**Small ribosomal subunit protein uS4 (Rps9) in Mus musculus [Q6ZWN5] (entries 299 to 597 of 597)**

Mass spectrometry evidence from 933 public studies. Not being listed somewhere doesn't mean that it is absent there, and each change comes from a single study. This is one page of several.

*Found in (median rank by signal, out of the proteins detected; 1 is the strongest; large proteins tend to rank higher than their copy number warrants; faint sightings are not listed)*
- cerebral cortex	#680 of 4500 (15 studies, middle half 360 to 920)
- cortical GFP-negative cells	#630 of 3900 (2 studies, 460 to 800)
- muscle-tendon junction	#590 of 3400 (1 study)
- aortic root	#500 of 2400 (1 study)
- flexor digitorum brevis muscle	#420 of 1700 (1 study)
- hippocampus	#660 of 4100 (43 studies, middle half 450 to 860)
- cortico-hippocampal neurons	#650 of 3800 (1 study)
- ML-1 cells	#890 of 7000 (1 study)
- blood plasma	#540 of 2400 (1 study)
- spleen T cells	#640 of 3300 (1 study)
- oocytes and preimplantation embryos	#580 of 2600 (1 study)
- superior mesenteric artery	#570 of 2400 (1 study)
- type II pneumocytes	#470 of 1600 (1 study)
- motor cortex	#540 of 2100 (1 study)
- mixed forebrain culture	#700 of 3300 (1 study)
- lung neutrophils	#770 of 4000 (2 studies, 750 to 800)
- quadriceps muscle	#690 of 3100 (3 studies, 260 to 850)
- embryonic heart ventricle	#280 of 500 (1 study)
- intestinal dendritic cells	#300 of 580 (1 study)
- prefrontal cortex	#940 of 5600 (4 studies, 820 to 1200)
- cortical neurons (Mus musculus with West Nile virus)	#880 of 4800 (1 study)
- striatum	#870 of 4700 (11 studies, middle half 630 to 1400)
- pre-B cells	#700 of 3000 (2 studies, 83 to 1300)
- tear fluid	#460 of 1300 (2 studies, 270 to 660)
- hypothalamus	#810 of 3900 (9 studies, middle half 600 to 890)
- diaphragm	#1000 of 6100 (1 study)
- PMJ2-R cells	#250 of 370 (1 study)
- subcutaneous adipose tissue	#1000 of 6200 (2 studies, 540 to 1500)
- gonadal white adipose tissue	#430 of 1000 (1 study)
- cochlea	#520 of 1500 (1 study)
- abscess interface (Mus musculus with Staphylococcus aureus)	#640 of 2200 (1 study)
- lung fibroblasts	#1200 of 7100 (1 study)
- ventral tegmental area	#790 of 3200 (1 study)
- kidney cortex	#590 of 1800 (1 study)
- heart left ventricle	#750 of 2900 (7 studies, 400 to 1100)
- metaphase II oocytes	#570 of 1600 (1 study)
- thalamus	#1000 of 5200 (2 studies, 930 to 1100)
- TtT/GF cells	#630 of 2000 (1 study)
- aortic arch	#640 of 1900 (2 studies, 330 to 960)
- cone photoreceptors	#500 of 1100 (1 study)
- sperm	#990 of 4200 (3 studies, 830 to 1100)
- visceral adipose tissue	#1300 of 6300 (2 studies, 580 to 2000)
- full-grown oocytes	#910 of 3200 (2 studies, 860 to 970)
- 4-cell embryo	#750 of 2000 (3 studies, 320 to 800)
- urine	#770 of 2000 (1 study)
- medial prefrontal cortex	#880 of 2400 (1 study)
- heart infarct border zone	#980 of 2900 (1 study)
- liver endothelial cells	#1200 of 4100 (1 study)
- orthotopic ovarian tumor	#580 of 930 (1 study)
- 1-cell embryo	#860 of 2000 (2 studies, 590 to 1100)
- cortex	#1100 of 3400 (2 studies, 810 to 1400)
- corpus callosum	#1400 of 5100 (2 studies, 710 to 2100)
- cerebrospinal fluid	#1000 of 2500 (2 studies, 650 to 1400)
- nucleus pulposus	#1400 of 4300 (1 study)
- 2-cell embryo	#1000 of 2200 (1 study)
- nucleus accumbens	#950 of 1900 (3 studies, 660 to 980)
- ventral mesencephalon	#850 of 1500 (1 study)
- ascites	#900 of 1500 (2 studies, 650 to 1100)
- medial forebrain bundle	#900 of 1500 (1 study)
- peripheral nerve	#1300 of 2900 (1 study)
- caudate putamen	#950 of 1500 (1 study)
- monocytic MDSCs	#1200 of 1900 (1 study)
- olfactory bulb	#1700 of 3600 (3 studies, 410 to 1800)
- dorsal root ganglion macrophages	#1200 of 1900 (1 study)
- rectus femoris muscle	#1500 of 2700 (1 study)
- dentate gyrus	#1900 of 3800 (2 studies, 540 to 3300)

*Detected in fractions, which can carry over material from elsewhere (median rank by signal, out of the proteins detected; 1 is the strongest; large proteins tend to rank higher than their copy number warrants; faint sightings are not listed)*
- neocortex, 80S ribosomes	#8 of 2200 (1 study)
- Neuro-2a cells, soluble fraction	#7 of 1300 (1 study)
- MC3T3-E1 cells, matrix vesicles	#8 of 1600 (1 study)
- small intestinal epithelial cells, cytosol	#16 of 4900 (1 study)
- stem cells, chromatin	#16 of 4300 (1 study)
- C2C12 cells, cytoplasm	#21 of 6900 (1 study)
- embryonic stem cells, ribosome pellet	#8 of 730 (1 study)
- mesothelial cells, cytosol	#24 of 4200 (1 study)
- hepatic stellate cells, cytosol	#22 of 3100 (1 study)
- embryonic stem cells, ribosome-associated proteins	#11 of 730 (1 study)
- neocortex, polysomes	#18 of 2000 (1 study)
- bone marrow, cytoplasm	#38 of 7300 (1 study)
- embryonic tissues, ribosomes	#13 of 570 (1 study)
- J774 macrophages, light membranes	#37 of 3100 (1 study)
- mesothelial cells, membranes	#52 of 6000 (1 study)
- small intestinal epithelial cells, membranes	#55 of 6400 (1 study)
- hepatic stellate cells, membranes	#65 of 3900 (1 study)
- adipocytes, extracellular vesicles	#45 of 1800 (1 study)
- C2C12 cells, nucleus	#84 of 5800 (1 study)
- 4T1 cells, small extracellular vesicles	#64 of 3300 (2 studies, 37 to 90)
- embryonic stem cells, mitotic chromosomes	#63 of 3100 (1 study)
- brain microvessels, microvascular fragments	#110 of 9100 (1 study)
- cortical neurons, membranes	#54 of 1900 (1 study)
- kidney, ribosomes	#22 of 310 (1 study)
- pluripotent stem cells, chromatin	#93 of 5600 (1 study)
- induced regulatory T cells, cell surface	#68 of 2400 (1 study)
- liver, nuclear extract	#120 of 6500 (1 study)
- liver, ribosomes	#26 of 280 (1 study)
- Engelbreth-Holm-Swarm sarcoma, extracellular matrix	#66 of 1600 (1 study)
- embryonic stem cells, cytosol	#97 of 3300 (1 study)
- cancer-associated fibroblasts, culture medium	#100 of 3400 (1 study)
- leptotene/zygotene spermatocytes, chromatin	#73 of 1700 (1 study)
- pancreas, extracellular matrix-enriched fraction	#72 of 1200 (1 study)
- testis, 80S ribosomes	#77 of 1400 (1 study)
- cortical neuron soma, soma	#160 of 5800 (1 study)
- T-cell blasts, exosomes	#120 of 3100 (1 study)
- brown adipocytes, mitochondria	#130 of 3200 (1 study)
- forebrain, ribosome-enriched fraction	#47 of 400 (1 study)
- frontal cortex, synaptosomes	#130 of 3000 (1 study)
- splenic dendritic cells, intracellular compartment	#97 of 1500 (1 study)
- brain, ribosomes	#47 of 340 (1 study)
- pancreas, soluble fraction	#180 of 4000 (1 study)
- macrophages, ribosomes	#100 of 1400 (1 study)
- bone marrow, membranes	#270 of 8500 (1 study)
- C2C12 myotubes, culture medium	#100 of 1200 (1 study)
- thymus, ribosomes	#47 of 230 (1 study)
- kidney, nuclear extract	#270 of 7200 (1 study)
- brain, extracellular vesicles	#150 of 2300 (2 studies, 78 to 230)
- bone marrow-derived dendritic cells, phagosomes	#150 of 2300 (1 study)
- T-cell blasts, T-cell immunological synaptosomes	#190 of 3300 (1 study)
- cerebral cortex, cytosol	#300 of 8200 (1 study)
- liver, nucleus	#180 of 2800 (1 study)
- embryonic stem cells, nucleus	#220 of 4200 (3 studies, 130 to 780)
- placenta, extracellular vesicles	#120 of 1200 (1 study)
- brain, nucleus	#190 of 3100 (1 study)
- embryonic stem cells, acid-extracted histones	#93 of 720 (2 studies, 34 to 150)
- retina, membranes	#190 of 2600 (2 studies, 180 to 190)
- lung, nuclear extract	#310 of 7400 (1 study)
- skeletal muscle, insoluble fraction	#160 of 1800 (1 study)
- brain endothelial cells, culture medium	#170 of 2000 (1 study)
- inferior colliculus, synaptosome-enriched P2 fraction	#260 of 4700 (1 study)
- brain endothelial cells, extracellular vesicles	#270 of 4900 (1 study)
- Neuro-2a cells, insoluble fraction	#110 of 800 (1 study)
- embryonic fibroblasts, chromatin gradient fraction 2	#180 of 1900 (1 study)
- hippocampus, cytosol	#360 of 7800 (1 study)
- Matrigel, extracellular matrix	#92 of 460 (1 study)
- heart, decellularized extracellular matrix	#220 of 2600 (1 study)
- brain, pericentric heterochromatin	#230 of 2800 (1 study)
- epiblast stem cells, chromatin	#280 of 4000 (1 study)
- dermal microvascular endothelial cells, extracellular vesicles	#260 of 3300 (1 study)
- bone marrow neutrophils, neutrophil extracellular traps	#310 of 4600 (1 study)
- embryonic fibroblasts, membranes	#290 of 3700 (1 study)
- pachytene/diplotene/diakinesis spermatocytes, chromatin	#220 of 2000 (1 study)
- SCLC cells, extracellular vesicles	#230 of 2300 (1 study)
- lung, extracellular vesicles	#250 of 2600 (1 study)
- liver, membranes	#290 of 3500 (1 study)
- 9091 pancreatic cancer cells, culture medium	#260 of 2700 (1 study)
- MH-S cells, extracellular vesicles	#340 of 4300 (1 study)
- B16-F10 cells, protein aggregates	#200 of 1400 (1 study)
- iKras PDAC cells, OOPS organic phase	#280 of 2600 (1 study)
- cytotoxic T cells, extracellular vesicles	#210 of 1500 (1 study)
- RAW264.7 cells, culture medium	#140 of 680 (1 study)
- hepatocytes, culture medium	#200 of 1400 (1 study)
- tail tendon, soluble fraction	#280 of 2600 (1 study)
- skeletal muscle, soluble fraction	#310 of 3100 (1 study)
- 3T3-J2 fibroblasts, culture medium	#190 of 1100 (1 study)
- 8661 pancreatic cancer cells, culture medium	#290 of 2600 (1 study)
- 4T1 cells, big extracellular vesicles	#140 of 620 (1 study)
- liver, pericentric heterochromatin	#270 of 2100 (1 study)
- liver, extracellular matrix	#320 of 2800 (1 study)
- MIN6 cells, extracellular vesicles	#200 of 1100 (1 study)
- iKras PDAC cells, RNA-bound proteins (OOPS interface)	#300 of 2200 (1 study)
- retina photoreceptor segments, photoreceptor segments	#360 of 3000 (1 study)
- splenic dendritic cells, plasma membrane	#240 of 1400 (1 study)
- embryonic stem cells, nuclear extract	#380 of 3200 (2 studies, 290 to 470)
- gonadal white adipocytes, culture medium	#550 of 6900 (1 study)
- retina outer nuclear layer, outer nuclear layer	#380 of 3200 (1 study)
- brown adipose tissue, mitochondria	#360 of 2700 (2 studies, 320 to 400)
- embryonic stem cells, chromatin	#400 of 3400 (6 studies, 33 to 730)
- E0771 LM2 cells, plasma membrane	#400 of 3300 (1 study)
- RAW264.7 cells, exosomes	#200 of 790 (1 study)
- RAW264.7 osteoclast-like cells, extracellular vesicles	#180 of 610 (1 study)
- bone marrow neutrophils, neutrophil extracellular traps (Mus musculus with SFTS virus)	#470 of 4200 (1 study)
- tail tendon, high salt/SDS extract	#240 of 1100 (1 study)
- embryonic fibroblasts, chromatin gradient fraction 3	#230 of 990 (1 study)
- hippocampus, P2 membrane fraction	#390 of 2900 (1 study)
- liver, cytoplasm	#590 of 6600 (1 study)
- embryonic fibroblasts, cytoplasm	#330 of 2000 (1 study)
- early differentiated embryonic stem cells, chromatin	#480 of 4200 (1 study)
- RAW264.7 cells, extracellular vesicles	#230 of 930 (1 study)
- cytotoxic T cells, culture medium	#240 of 1000 (1 study)
- intestinal organoids, mitochondria	#420 of 2700 (1 study)
- spinal cord, insoluble fraction	#500 of 3800 (1 study)
- liver, extracellular vesicles	#300 of 1400 (1 study)
- 4T1 cells, extracellular vesicles	#280 of 1100 (1 study)
- bone marrow c-Kit+ cells, culture medium	#280 of 1000 (1 study)
- spleen, integral membranes	#400 of 2200 (1 study)
- B16-F10 cells, extracellular vesicles	#330 of 1400 (2 studies, 300 to 350)
- bone marrow-derived macrophages, culture medium	#300 of 1200 (1 study)
- liver, post-nuclear supernatant	#540 of 3800 (1 study)
- primary hepatocytes, insoluble fraction	#410 of 2200 (1 study)
- cultured cancer cell lines, extracellular vesicles	#340 of 1400 (1 study)
- hippocampus, autophagic vesicles	#400 of 1800 (1 study)
- gastrocnemius muscle, soluble fraction	#620 of 4300 (1 study)
- TKE2 cells, extracellular vesicles	#330 of 1200 (1 study)
- hippocampus, synaptosomes	#670 of 4800 (3 studies, 220 to 1300)
- primary myoblasts, cytoplasm	#610 of 3800 (1 study)
- cerebral cortex, synaptic fraction	#410 of 1700 (1 study)
- embryonic fibroblasts, chromatin gradient fraction 4	#450 of 1900 (1 study)
- GT1-7 cells, light organelle pellet	#620 of 3500 (1 study)
- reprogrammed hepatocytes, culture medium	#430 of 1700 (1 study)
- fibroblasts, culture medium	#470 of 1900 (2 studies, 360 to 570)
- astrocytes, culture medium	#660 of 3400 (1 study)
- heart, membranes	#710 of 3800 (2 studies, 370 to 1000)
- urinary bladder, integral membranes	#510 of 1800 (1 study)
- heart left ventricle, soluble fraction	#900 of 5500 (1 study)
- cerebral cortex, synaptosomes	#1000 of 6400 (2 studies, 700 to 1400)
- heart, mitochondria	#580 of 2000 (1 study)
- brain and spinal cord, myelin	#870 of 4400 (1 study)
- striatum, synaptosomes	#1200 of 7800 (1 study)
- cerebral cortex, synaptoneurosomes	#1300 of 8600 (1 study)

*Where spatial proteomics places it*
- ribosome	kidney, liver, tibialis anterior muscle

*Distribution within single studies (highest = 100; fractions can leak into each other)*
- blastocyst 100, morula 35, metaphase II oocytes 6, germinal vesicle oocytes 5, down to 2-cell embryo 2
- liver 100, kidney 36, brain 20
- thymus 100, spleen 92, lung 30, kidney 12
- blastocyst 100, morula 59, 8-cell embryo 34, MII oocytes 22, down to late 2-cell embryo 14
- liver 100, kidney 51, brain 31
- bone marrow 100, spleen 78, liver 63, stomach 58, down to skeletal muscle 19
- paw skin 100, dorsal root ganglion 78, dorsal spinal cord 34, sciatic nerve 23
- fractions of neural stem cells: cytosol 100, whole 60, nucleus 26
- fractions of 4T1 cells: 2800 g pellet 100, small extracellular vesicles 87, large extracellular vesicles 71, blebbisomes 26, down to motile vesicles 2

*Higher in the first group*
- mouse oocytes and preimplantation embryos | 8-cell embryo vs 4-cell embryo | 2.1× (n=3)
- aorta of Ldlr-deficient mice | high-fat diet vs regular chow diet, 6 months | 1.6× (n=4)
- primary B cells from mouse lymph nodes, activated in culture | LPS + IL-4 stimulation vs naive | 3× (n=3)
- primary B cells from mouse lymph nodes | activated vs naive | 4.4× (n=3)
- CD19+ B cells sorted from lymph nodes of adult C57BL/6 mice | LPS and IL-4 (24 h) vs naive | 3.3× (n=3)
- splenic CD23+ B cells from mice, purified and stimulated in vitro | TLR9 ligand added vs none, in wild-type B cells stimulated with anti-IgM and anti-CD40 | 1.4× (n=4)
- splenic CD23+ B cells from mice, purified and stimulated in vitro | TLR9 ligand added vs none, in Rock1 knockout B cells stimulated with anti-IgM and anti-CD40 | 1.3× (n=4)
- B cells purified from lymph nodes of adult C57BL/6 mice | anti-CD40 + IL-4 (40 h) vs naive | 2× (n=3)
- B cells purified from lymph nodes of adult C57BL/6 mice | anti-IgM (40 h) vs naive | 3.4× (n=3)
- B cells purified from lymph nodes of adult C57BL/6 mice | anti-IgM + anti-CD40 (40 h) vs naive | 3.6× (n=3)
- B cells purified from lymph nodes of adult C57BL/6 mice | anti-IgM + anti-CD40 + IL-4 (40 h) vs naive | 3.1× (n=3)
- B cells purified from lymph nodes of adult C57BL/6 mice | anti-IgM + IL-4 (40 h) vs naive | 2.4× (n=3)
- blastocysts from C57BL/6J female x PWK/PhJ male mice, cultured in vitro from 8-cell embryos vs full-grown oocytes of C57BL/6J female mice | blastocyst vs full-grown oocyte | 4.3× (n=2)
- single pre-implantation mouse embryos | mTOR inhibitor (2 days) vs normal E4.5 | 1.6× (n=5)
- carotid artery and aortic vessel segments of ApoE-/- C57BL/6J mice on a high-fat diet after tandem stenosis surgery | unstable plaque vs healthy plaque-free artery | 1.6× (n=8)
- naive CD4 T cells sorted from lymph nodes of mice | 24 h anti-CD3/CD28 activation vs resting, wild type | 1.8× (n=3)
- CD8+ T cells from wild-type mice | CD3/CD28 stimulation for 48 h vs not stimulated, Foxk1 knockout | 1.7× (n=4)
- cerebellum of adult mice | insulin glargine vs vehicle, in Atm knockout | 1.6× (n=3)
- cochleae of male BALB/c mice vs cochleae of adult male BALB/c mice | neonatal vs normal-hearing adult | 3× (n=3)
- corpus callosum of mice | lysolecithin lesion at 7 dpi vs no injection | 2.1× (n=4)
- forepaws of mice | RDEB vs wild type, 3-4 weeks old | 1.7× (n=3)
- medium conditioned for 24 h by gonadal white adipose tissue adipocytes from high-fat-diet-fed mice | medium from Atg7 knockout adipocytes vs medium from wild type adipocytes, both on high-fat diet | 1.9× (n=4)
- intestinal epithelial cells isolated from the colon of mice | wild-type Citrobacter rodentium infection vs uninfected | 1.4× (n=2)
- extracellular vesicles from J774 mouse macrophage cultures | Coxiella burnetii infection vs uninfected | 1.6×
- kidney of male mice | ischemia-reperfusion injury vs sham, both on control diet | 1.5× (n=3)
- mitochondria isolated from liver of adult C3H/HeJ mice | DEN-induced tumor vs saline-treated liver | 1.6× (n=8)
- mitochondria isolated from liver of adult C3H/HeJ mice | DEN-induced tumor vs nontumor tissue of DEN-treated mice | 1.6× (n=9)
- liver of LAP-tTA/tetO-MYC mice | MYC-driven hepatocellular carcinoma (MYC on) vs normal liver (MYC off) | 2.7× (n=9)
- cultured primary mouse mast cells | IgE and IL-33 vs untreated | 1.6× (n=4)
- mouse oocytes and pre-implantation embryos, zona pellucida removed | morula vs 8-cell embryo | 14× (n=2)
- mouse oocytes and preimplantation embryos | morula vs 8-cell embryo | 1.6× (n=3)
- naive CD4+ T cells purified from spleens of mice | 24 h activation with anti-CD3/CD28 vs resting, young mice | 2.1× (n=3)
- mouse NIH/3T3 fibroblasts | cycloheximide vs control | 1.6× (n=4)
- phagosomes isolated from RAW264.7 mouse macrophages | IFN-γ activation vs resting | 2.4× (n=3)
- flow-sorted splenic CD4+ T cells from Plasmodium chabaudi-infected mice at day 6 of infection | activated (CD11a-positive) vs control (CD11a-negative) CD4+ T cells, in P2rx7 knockout mice | 1.6× (n=3)

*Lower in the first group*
- conditioned medium of lethally irradiated mouse 3T3-J2 fibroblast feeder cells | low-quality vs standard-quality feeder layer, medium at 6 h | 1.7× (n=3)
- conditioned medium of lethally irradiated mouse 3T3-J2 fibroblast feeder cells | low-quality vs standard-quality feeder layer, medium at 16 h | 1.5× (n=3)
- secreted proteins in concentrated culture supernatant of mouse 9091 pancreatic cancer cells | trametinib plus nintedanib (3 days) vs untreated | 1.6× (n=3)
- secreted proteins in concentrated culture supernatant of mouse 9091 pancreatic cancer cells | trametinib plus nintedanib (7 days) vs untreated | 1.6× (n=3)
- adipocyte-derived extracellular vesicles from epididymal white adipose tissue of male C57BL/6J mice, isolated by ultracentrifugation | obese vs lean mice, ultracentrifugation-isolated AdEVs | 1.6× (n=4)
- primary B cells from mouse lymph nodes | MYCi361 vs untreated, both activated | 1.5× (n=3)
- conditioned medium (secretome) of cultured wild-type mouse bone marrow-derived macrophages | M1 polarisation vs M0, wild-type macrophages | 1.8× (n=4)
- brain of C57BL/6J mice | 4 weeks vs 1 week of age | 1.9× (n=9)
- brown adipose tissue of mice | 12 weeks high-fat diet vs chow diet, in wild type | 1.4× (n=4)
- cultured mouse cells with mutant ZNG1 vs cultured mouse cells with wild-type ZNG1 | ZNG1 mutant vs wild type, both with Beng50 | 1.9× (n=4)
- ex vivo lumbar dorsal root ganglia of adult male C57BL/6 mice | SCF (1 h) vs vehicle | 1.3× (n=5)
- chromatin purified by SPACE from 46C mouse embryonic stem cells | 2i + LIF medium vs serum + LIF medium | 1.6× (n=2)
- primary hepatocytes isolated from mouse liver, cultured | Lrrc58 siRNA B vs scramble siRNA | 1.5× (n=5)
- hippocampus of adult male C57BL/6N mice | pilocarpine (4 h) vs sham | 1.3× (n=4)
- neutrophils differentiated from mouse Hoxb8 cells for 4 days vs mouse Hoxb8 cell-derived progenitors, before differentiation | day 4 neutrophils vs day 0 progenitors, control cells | 2.1× (n=3)
- whole lenses of postnatal day 30 C57BL/6J mice vs whole lenses of postnatal day 1 C57BL/6J mice | postnatal day 30 vs postnatal day 1, wild type | 1.3× (n=3)
- liver of mice | high-fat diet vs normal chow diet | 1.7× (n=8)
- quiescent primary lung fibroblasts from mice, grown to confluence in culture | 450 mOsm/l medium vs 350 mOsm/l control, both at 37 °C | 1.5× (n=2)
- extracellular vesicles from mouse macrophage cultures | Ba-EVs (periodontitis model) vs control EVs | 1.3× (n=3)
- matrix vesicles isolated from extracellular matrix of MC3T3-E1 mouse osteoblast cultures | day 21 vs day 7 of osteogenic differentiation | 2.6× (n=3)
- neocortex lysate of CD-1 mice | E15.5 vs E14 | 1.9× (n=3)
- polysome fraction from neocortex of CD-1 mice | E17 vs E15.5 | 1.6× (n=3)
- conditioned medium of cultured pancreatic cancer cells derived from KPCP mouse tumors | BB94 vs DMSO | 1.5× (n=3)
- back skin of mice | old vs young | 1.4× (n=4)
- sorted male germ cells from mouse testis | zygotene vs leptotene spermatocytes | 1.5× (n=3)
- 24 h urine collections from adult LRP2(fl/fl);apoE-Cre mice | proximal tubule megalin deletion vs Cre-negative control, before cardiac arrest and CPR | 2.6× (n=2)

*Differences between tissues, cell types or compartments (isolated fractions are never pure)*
- extracellular vesicles from mouse 4T1 breast cancer cells | MoVes vs small EVs | 37× lower (n=3)
- extracellular vesicles from mouse 4T1 breast cancer cells | MoVes vs large EVs | 39× lower (n=3)
- Mus musculus | brain capillary fraction vs whole brain lysate | 1.7× higher (n=4)
- Mus musculus | isolated brain endothelial cells vs full brain tissue | 1.6× higher (n=4)
- Mus musculus | GFP-positive interneurons vs GFP-negative cells, both from sham mice | 1.6× higher (n=6)
- Mus musculus | dorsal spinal cord vs dorsal root ganglia | 2.2× lower (n=6)
- Mus musculus | heart vs skeletal muscle | 1.4× lower (n=4)
- Mus musculus | kidney vs brain | 1.8× higher (n=2)
- Mus musculus | kidney vs brain | 1.7× higher (n=2)
- Mus musculus nuclear extract | kidney vs liver, ZT4 | 2.1× lower (n=3)
- Mus musculus nuclear extract | kidney vs liver, ZT7 | 4× lower (n=3)
- Mus musculus | liver vs kidney | 1.4× higher (n=4)
- Mus musculus | liver vs brain | 5.1× higher (n=2)
- Mus musculus | liver vs brain | 3.2× higher (n=2)
- Mus musculus | lung vs kidney | 2.2× higher (n=3)
- Mus musculus nuclear extract | lung vs liver, ZT7 | 7.7× lower (n=3)
- mouse neural stem cells | nucleus vs whole cell input | 2.2× lower (n=4)
- mouse neural stem cells | nucleus vs cytosol | 3.7× lower (n=4)
- Mus musculus | epithelial cell-enriched fraction vs whole jejunum tissue | 1.6× lower (n=9)
- Mus musculus T-cell blasts | TIS vs parental cell lysate | 1.7× lower (n=3)

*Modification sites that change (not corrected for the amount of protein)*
- S153 phosphorylation (Q6ZWN5): quiescent primary lung fibroblasts from mice, grown to confluence in culture | 450 mOsm/l medium vs 350 mOsm/l control, both at 37 °C | 1.5× lower (n=2)